Title: cindr – CIN85 and CD2AP related, isoform J in Drosophila melanogaster

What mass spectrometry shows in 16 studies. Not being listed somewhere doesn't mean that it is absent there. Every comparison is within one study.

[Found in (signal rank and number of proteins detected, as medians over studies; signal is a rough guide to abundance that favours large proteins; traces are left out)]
* S2R+ cells: no. 330 of 4200 (1 study)
* S2 cells: no. 750 of 1400 (1 study)
* S2 cells (Drosophila melanogaster with Cricket paralysis virus): no. 750 of 1400 (1 study)
* prepupa: no. 2400 of 6900 (1 study)
* head: no. 2100 of 5300 (3 studies, 1600 to 2200)
* whole body: no. 2300 of 4900 (2 studies, 1200 to 3400)
* larva: no. 2700 of 5100 (2 studies, 2700 to 2800)
* testis: no. 2900 of 5700 (1 study)

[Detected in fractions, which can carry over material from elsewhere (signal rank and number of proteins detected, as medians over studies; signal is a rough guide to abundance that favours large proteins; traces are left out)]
* S2 cells, lipid droplets: no. 660 of 4100 (1 study)
* L2-4 cells, final pellet: no. 600 of 3300 (1 study)
* L2-4 cells, chromatin: no. 900 of 3400 (1 study)
* L2-4 cells, soluble nuclear extract: no. 970 of 3800 (1 study)

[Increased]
* dissected guts of adult female Drosophila melanogaster | P. entomophila infection (16 h) vs uninfected | 2.3× (n=5)
* indirect flight muscles of adult Drosophila melanogaster | salm knockdown vs wild type | 2.7× (n=2)
* whole third instar Drosophila melanogaster larvae | POLγ exonuclease-deficient mtDNA mutator vs tamas wild-type control | 1.8× (n=4)

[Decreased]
* whole third instar Drosophila melanogaster larvae | heterozygous atg2 mutation vs mtDNA mutator alone | 1.5× (n=4)

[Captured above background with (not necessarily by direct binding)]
* immunoprecipitates from synaptosome preparations of adult Drosophila melanogaster heads | anti-BRP immunoprecipitation vs IgG control | 14× (n=4)
* anti-dCoREST pull-downs from nuclear extracts of Drosophila melanogaster S2 cells | anti-dCoREST pull-down vs IgG control | 2.1× (n=4)
* streptavidin pull-downs from testes lysates of Drosophila expressing GFP nanobody-TurboID | Cmb:GFP with GFP nanobody-TurboID vs flies without Cmb:GFP | 2.4× (n=3)